## Rv1531 Conserved protein in Mycobacterium tuberculosis [O53905]

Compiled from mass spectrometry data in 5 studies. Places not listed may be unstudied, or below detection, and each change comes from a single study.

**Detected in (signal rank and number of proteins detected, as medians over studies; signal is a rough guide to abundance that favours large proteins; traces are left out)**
* cultured cells — #1000 of 2500 (4 studies, 830 to 1300)

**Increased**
* cell lysate of Mycobacterium tuberculosis clinical isolate S169 cultures; acid stress pH 4.5 vs pH 6.5: 2-fold (n=3)
* culture filtrate of Mycobacterium tuberculosis clinical isolate S169 cultures; acid stress pH 4.5 vs pH 6.5: 1.9-fold (n=3)